Vacuolar protein sorting-associated protein 33A (Vps33a) in Mus musculus

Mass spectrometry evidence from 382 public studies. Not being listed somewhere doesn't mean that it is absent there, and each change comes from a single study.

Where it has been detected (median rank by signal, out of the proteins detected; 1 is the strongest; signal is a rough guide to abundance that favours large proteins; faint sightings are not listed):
- nucleus accumbens  #750 of 5400 (1 study)
- N9 microglia  #870 of 6300 (1 study)
- cultured hippocampal neurons  #810 of 4400 (1 study)
- reticulocytes  #780 of 2500 (1 study)
- thalamus  #1500 of 8800 (1 study)
- alveolar macrophages  #1100 of 4000 (1 study)
- cortical astrocytes  #1400 of 6500 (1 study)
- Hoxb8-derived macrophages  #1300 of 5100 (2 studies, 740 to 1800)
- cultured microglia  #1600 of 7000 (1 study)
- dorsal root ganglion macrophages  #840 of 1900 (1 study)
- liver sinusoidal endothelial cells  #1600 of 6500 (1 study)
- immortalized macrophages  #1400 of 4900 (1 study)
- bone marrow-derived macrophages  #1600 of 5600 (10 studies, middle half 1200 to 1800)
- NSC-34 cells  #1700 of 6300 (1 study)
- B16-F10 cells  #1900 of 7400 (1 study)
- preosteoclasts  #1700 of 5600 (1 study)
- C2C12 cells  #1900 of 7200 (1 study)
- macrophages  #1700 of 5500 (2 studies, 1500 to 1900)
- liver-recruited macrophages  #1600 of 4600 (1 study)
- liver endothelial cells  #1500 of 4100 (1 study)
- Th17 cells  #1900 of 6000 (1 study)
- iKras PDAC cells  #1700 of 5100 (1 study)
- B cells  #2000 of 6800 (2 studies, 1700 to 2300)
- cerebellum  #1900 of 6300 (6 studies, 1500 to 3100)
- microglia  #1900 of 6000 (9 studies, middle half 1600 to 2300)
- nucleus pulposus  #1600 of 4300 (1 study)
- prefrontal cortex  #1900 of 5600 (4 studies, 1600 to 2700)
- cortical neurons (Mus musculus with West Nile virus)  #1700 of 4800 (1 study)
- hypothalamus  #2000 of 6300 (5 studies, 1600 to 3300)
- B16 cells  #1900 of 5600 (1 study)
- kidney tubules  #2000 of 6100 (2 studies, 1700 to 2300)
- hippocampal neurons  #2200 of 7300 (2 studies, 2100 to 2200)
- peritoneal macrophages  #2100 of 6800 (1 study)
- embryo head  #2200 of 7400 (1 study)
- splenic red pulp macrophages  #2100 of 6400 (1 study)
- spinal cord macrophages  #2400 of 8400 (1 study)
- kidney glomerulus  #2500 of 8800 (1 study)
- subcutaneous adipose tissue  #2500 of 8700 (1 study)
- dorsal root ganglion  #2400 of 7900 (3 studies, 1600 to 3700)
- visceral adipose tissue  #2600 of 8700 (1 study)
- IMG microglial cells  #2400 of 7700 (2 studies, 2300 to 2600)
- cerebral cortex  #2100 of 5600 (12 studies, middle half 1900 to 2500)
- type II pneumocytes  #1100 of 1600 (1 study)
- brain  #2200 of 5800 (34 studies, middle half 1800 to 2700)
- activated B cells  #2500 of 7800 (2 studies, 2100 to 3000)
- glomeruli  #2800 of 9700 (1 study)
- AML cells  #2200 of 5600 (1 study)
- pancreas  #2500 of 7400 (2 studies, 1900 to 3200)
- spleen B cells  #2300 of 5900 (2 studies, 2100 to 2400)
- gonadal white adipocytes  #2600 of 7600 (1 study)
- cortical neurons  #2300 of 5800 (6 studies, 1600 to 3100)
- primary neurons  #2900 of 9200 (1 study)
- paw skin  #2500 of 6900 (2 studies, 1600 to 3500)
- primary myoblasts  #2400 of 6000 (1 study)
- heart left ventricle  #2200 of 5100 (2 studies, 2000 to 2400)
- forebrain excitatory neurons  #2100 of 4700 (1 study)
- BV-2 cells  #2400 of 6200 (3 studies, 2200 to 3000)
- lung neutrophils  #1900 of 3800 (1 study)
- ML-1 cells  #2600 of 7000 (1 study)
- peritoneal exudate cells  #2200 of 4700 (1 study)
- mIMCD3 cells  #2300 of 5400 (1 study)
- astrocytes  #2600 of 6800 (2 studies, 1900 to 3400)
- forebrain  #2800 of 7600 (1 study)
- retina  #2600 of 6700 (4 studies, 2200 to 4900)
- mammary xenograft tumor (Homo sapiens with Mus musculus)  #2900 of 8100 (1 study)
- immortalized bone marrow-derived macrophages  #2300 of 5100 (3 studies, 1800 to 2300)
- podocytes  #2400 of 5500 (2 studies, 2300 to 2400)
- cancer-associated fibroblasts  #2400 of 5500 (1 study)
- MIN6 cells  #2500 of 5600 (2 studies, 1900 to 3000)
- hippocampus  #2300 of 4800 (28 studies, middle half 1900 to 2700)
- mast cells  #2700 of 6600 (1 study)
- bone marrow inflammatory monocytes  #2700 of 6700 (1 study)
- Ba/F3 cells  #2400 of 5300 (2 studies, 1900 to 2900)
- cortical thymic epithelial cells  #1800 of 2900 (1 study)
- sciatic nerve  #2700 of 6700 (4 studies, 1100 to 3400)
- RAW264.7 cells  #2400 of 5300 (3 studies, 1700 to 3000)
- colon epithelial cells  #2800 of 6800 (3 studies, 2200 to 3800)
- diaphragm  #2700 of 6100 (1 study)
- striatum  #2700 of 6100 (6 studies, 1200 to 3000)
- neural retina  #2700 of 6200 (2 studies, 2200 to 3200)
- mixed forebrain culture  #2000 of 3300 (1 study)
- peritoneal mast cells  #2300 of 4700 (1 study)
- KP-1 cells  #2100 of 3600 (1 study)
- hepatoma cells  #3200 of 8600 (1 study)
- thoracic aorta  #3100 of 7900 (1 study)
- testis  #3100 of 7800 (4 studies, 2500 to 4000)
- gastric epithelial cells  #2300 of 4400 (1 study)
- spermatogonia  #2800 of 5900 (2 studies, 2600 to 3000)
- neocortex  #2600 of 5100 (1 study)
- epididymal white adipose tissue  #2700 of 5500 (4 studies, 2300 to 3400)
- activated CD4+ T cells  #2500 of 4600 (2 studies, 1900 to 3100)
- corpus callosum  #2600 of 5100 (2 studies, 2500 to 2800)
- round spermatids  #2900 of 6100 (2 studies, 1900 to 3900)
- spinal cord stem cell cultures  #2600 of 4900 (1 study)
- spermatocytes  #3100 of 7000 (1 study)
- bEnd.3 cells  #2800 of 5300 (2 studies)
- marginal zone B cells  #2700 of 4900 (1 study)
- splenic marginal zone B cells  #2700 of 4900 (1 study)
- ileum  #3000 of 6100 (1 study)
- Neuro-2a cells  #3300 of 7200 (2 studies, 3100 to 3500)
- embryonic fibroblasts  #3200 of 6700 (15 studies, middle half 2500 to 3500)
- cortex  #2500 of 4200 (1 study)
- GT1-7 cells  #2400 of 3700 (1 study)
- Hepa 1-6 cells  #3500 of 7800 (1 study)
- MH22a cells  #3100 of 6300 (1 study)
- reprogrammed hepatocytes  #2400 of 3800 (1 study)
- BMA3.1A7 cells  #2900 of 5500 (1 study)
- distal colon  #3000 of 6000 (1 study)
- cardiomyocytes  #3000 of 5800 (2 studies, 2300 to 3700)
- KPK cells  #2400 of 3700 (1 study)
- soleus muscle  #2700 of 4800 (1 study)
- bone marrow neutrophils  #2600 of 4100 (2 studies, 2300 to 2800)
- blood progenitor cells  #3600 of 8300 (1 study)
- colon  #3800 of 8800 (3 studies, 2200 to 5300)
- inhibitory forebrain neurons  #2500 of 3800 (1 study)
- spinal cord neural stem cells  #3000 of 5400 (1 study)
- blood basophils  #2400 of 3700 (1 study)
- mini-oocytes  #3100 of 6000 (1 study)
- fibroblasts  #3200 of 6400 (2 studies, 3200 to 3300)
- quadriceps muscle  #2600 of 4000 (1 study)
- adipose tissue  #3300 of 6500 (1 study)
- proximal colon  #3100 of 5900 (1 study)
- lung  #3300 of 6600 (11 studies, middle half 2900 to 3700)
- J774A.1 cells  #3200 of 5900 (1 study)
- MutuDC cells  #3300 of 6400 (1 study)
- glomerular endothelial cells  #2600 of 4000 (1 study)
- cortico-hippocampal neurons  #2500 of 3800 (1 study)
- liver  #3100 of 5700 (40 studies, middle half 2400 to 3800)
- pancreatic islets  #3500 of 7200 (4 studies, 1500 to 5600)
- glomerulus  #3500 of 7200 (2 studies, 2900 to 4100)
- naive CD4+ T cells  #2700 of 4200 (2 studies, 2300 to 3000)
- brown adipose tissue  #3200 of 6100 (3 studies, 1900 to 3800)
- pericytes  #2900 of 5000 (1 study)
- T-cell blasts  #2700 of 4100 (1 study)
- lung tumor  #3000 of 5000 (2 studies, 2700 to 3300)
- skin fibroblasts  #3100 of 5400 (1 study)
- CD8+ T cells  #3500 of 6900 (8 studies, middle half 2800 to 4200)
- Th2 cells  #3600 of 7200 (2 studies)
- spleen  #3700 of 7800 (8 studies, middle half 3200 to 4500)
- cortical cultures  #2800 of 4200 (1 study)
- ovary  #3500 of 6900 (2 studies, 2800 to 4200)
- gonadal adipose tissue  #3400 of 6400 (1 study)
- CD4+ T cells  #3600 of 7100 (6 studies, 2500 to 4600)
- hepatocytes  #3700 of 7100 (2 studies, 3300 to 4000)
- anterior presomitic mesoderm  #3800 of 7500 (1 study)
- midbrain  #3100 of 5100 (1 study)
- cortical cultures (Mus musculus with Human alphaherpesvirus 1)  #2800 of 4100 (1 study)
- bone marrow monocytes  #2900 of 4200 (1 study)
- heart  #3300 of 5400 (6 studies, 2800 to 4800)
- colon epithelium (Mus musculus with Citrobacter rodentium)  #3500 of 6300 (1 study)
- lung fibroblasts  #3800 of 7100 (1 study)
- left atrium  #3300 of 5500 (1 study)
- kidney  #3700 of 6600 (12 studies, middle half 2900 to 4000)
- tenocytes  #3500 of 6200 (1 study)
- γδT17 cells  #3500 of 6100 (1 study)
- lymph node T cells  #3800 of 7000 (1 study)
- preMegE bone marrow progenitors  #2900 of 4200 (1 study)
- embryonic stem cells  #3400 of 5500 (12 studies, middle half 2100 to 4100)
- bone marrow  #4100 of 7600 (2 studies, 3400 to 4700)
- subcutaneous white adipose tissue  #3600 of 6100 (3 studies, 520 to 3700)
- thymus  #4100 of 7900 (2 studies, 3700 to 4600)
- NIH-3T3 cells  #3800 of 6800 (2 studies, 3300 to 4400)
- right ventricle  #3300 of 5100 (1 study)
- somites  #4100 of 7500 (1 study)
- colon (Mus musculus with Citrobacter rodentium)  #3300 of 4700 (1 study)
- LLC cells  #3600 of 5500 (1 study)
- posterior presomitic mesoderm  #4200 of 7400 (1 study)
- small intestine  #4000 of 6900 (1 study)
- left ventricle  #3500 of 5200 (2 studies, 3300 to 3800)
- right atrium  #3600 of 5500 (1 study)
- E0771 cells  #3800 of 6000 (1 study)
- T cells  #4100 of 6800 (2 studies, 3800 to 4400)
- pancreatic cancer cells  #4200 of 7100 (1 study)
- skeletal muscle  #3900 of 6200 (2 studies, 2500 to 5400)
- blood myeloid cells  #3900 of 6000 (1 study)
- brain endothelial cells  #4000 of 6400 (2 studies, 3400 to 4600)
- hematopoietic progenitor cells  #4100 of 6600 (1 study)
- stomach  #4500 of 7700 (3 studies, 4200 to 4800)
- cytotoxic T cells  #4300 of 6600 (1 study)
- cardiac outflow tract  #4200 of 6200 (1 study)
- large intestine  #5000 of 7300 (1 study)

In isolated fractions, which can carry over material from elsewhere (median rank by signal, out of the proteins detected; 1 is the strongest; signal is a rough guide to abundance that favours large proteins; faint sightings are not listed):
- spinal cord, insoluble fraction  #910 of 3800 (1 study)
- bone marrow, cytoplasm  #1300 of 8000 (1 study)
- brain, nucleus  #860 of 3100 (1 study)
- cerebral cortex, synaptosomes  #1500 of 6400 (2 studies, 1200 to 1800)
- cerebral cortex, synaptoneurosomes  #1900 of 8600 (1 study)
- hippocampus, synaptosomes  #1700 of 6400 (2 studies, 1300 to 2000)
- C2C12 cells, cytoplasm  #2000 of 6900 (1 study)
- cerebral cortex, cytosol  #2100 of 8200 (1 study)
- hippocampus, cytosol  #2100 of 7800 (1 study)

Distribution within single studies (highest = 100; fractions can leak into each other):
- cultured microglia 100, BV-2 cells 59, microglia 44
- paw skin 100, dorsal spinal cord 65, dorsal root ganglion 59, sciatic nerve 46
- fractions of neural stem cells: cytosol 100, whole 69, nucleus 37

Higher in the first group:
- epiblast-like cells differentiated for 48 h from mouse J1 embryonic stem cells vs naive mouse J1 embryonic stem cells cultured in 2i/LIF; epiblast-like cells (48 h differentiation) vs naive embryonic stem cells, both wild type: 1.9x (n=3)
- medium conditioned for 24 h by gonadal white adipose tissue adipocytes from high-fat-diet-fed mice; medium from Atg7 knockout adipocytes vs medium from wild type adipocytes, both on high-fat diet: 1.5x (n=4)
- cytoplasmic fraction of livers from 3-month-old C57BL/6 mice; hepatocyte-specific Atg7 knockout vs control: 1.9x
- cytoplasmic fraction of livers from 3-month-old C57BL/6 mice; hepatocyte Atg7 knockout with p62 S351A vs control: 1.7x
- quiescent primary lung fibroblasts from mice, grown to confluence in culture; 32 °C vs 37 °C, both in 350 mOsm/l medium: 1.6x (n=2)
- mouse embryonic fibroblast (MEF) cells; osmotic stress (sucrose 450 mosm/L, 24 h) vs control medium, both Bpgm knockdown: 1.6x (n=5)
- oocyte-like cells (mini-oocytes) induced in culture from mouse embryonic stem cells vs fully grown oocytes collected from ovaries of mice; 4F mini-oocytes (day 21) vs in vivo fully grown oocytes: 10x (n=3)
- oocyte-like cells (mini-oocytes) induced in culture from mouse embryonic stem cells vs fully grown oocytes collected from ovaries of mice; 8F mini-oocytes (day 21) vs in vivo fully grown oocytes: 9.9x (n=3)
- tibialis anterior skeletal muscle of adult mice; p300/CBP double knockout (day 5) vs wild type: 1.4x (n=3)

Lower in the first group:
- primary B cells from mouse lymph nodes; activated vs naive: 1.7x (n=3)
- B cells purified from lymph nodes of adult C57BL/6 mice; anti-IgM (40 h) vs naive: 2.3x (n=3)
- B cells purified from lymph nodes of adult C57BL/6 mice; anti-IgM + anti-CD40 (40 h) vs naive: 2.5x (n=3)
- B cells purified from lymph nodes of adult C57BL/6 mice; anti-IgM + anti-CD40 + IL-4 (40 h) vs naive: 2.1x (n=3)
- B cells purified from lymph nodes of adult C57BL/6 mice; anti-IgM + IL-4 (40 h) vs naive: 1.7x (n=3)
- single pre-implantation mouse embryos; FOXO inhibitor vs none, both with L-carnitine under mTOR inhibitor for 5 days: 4.9x (n=5)
- immortalized mouse macrophages with CRISPR MARCKS knockout; LPS (24 h) vs untreated, in MARCKS knockout cells: 1.5x (n=3)

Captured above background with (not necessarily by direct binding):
- anti-HA pull-downs from homozygous VPS35 D620N knock-in mouse embryonic fibroblasts; LysoTag lysosome IP vs mock IP: 5.5x (n=6)
- anti-HA lysosome immunoprecipitates from mouse Neuro-2a neuroblastoma cells; TMEM192-3xHA anti-HA LysoIP vs untagged background, cells without human APOE: 6.7x (n=3)
- anti-HA lysosome immunoprecipitates from mouse Neuro-2a neuroblastoma cells; TMEM192-3xHA anti-HA LysoIP vs untagged background, cells expressing human APOE3: 9.5x (n=3)
- anti-HA lysosome immunoprecipitates from mouse Neuro-2a neuroblastoma cells; TMEM192-3xHA anti-HA LysoIP vs untagged background, cells expressing human APOE4: 11x (n=3)
- Cplx4 peptide affinity purifications from detergent extracts of adult mouse retina; wild-type Cplx4 peptide pull-down vs SNARE-binding-deficient mutant Cplx4 peptide pull-down: 2.4x (n=6, technical repeats)

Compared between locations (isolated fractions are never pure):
- Mus musculus; brain capillary fraction vs whole brain lysate: 2.3x lower (n=4)
- Mus musculus; kidney vs brain: 1.8x lower (n=2)
- Mus musculus; kidney vs brain: 1.6x lower (n=2)
- Mus musculus; liver vs brain: 2.2x lower (n=2)
- Mus musculus; liver vs brain: 1.6x lower (n=2)
- mouse neural stem cells; nucleus vs cytosol: 2.7x lower (n=4)

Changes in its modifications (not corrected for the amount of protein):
- S277 phosphorylation (Q9D2N9): cortex of 4-6 week-old mice; TrkC D240A;D242A knock-in vs wild type: 1.4x lower (n=4)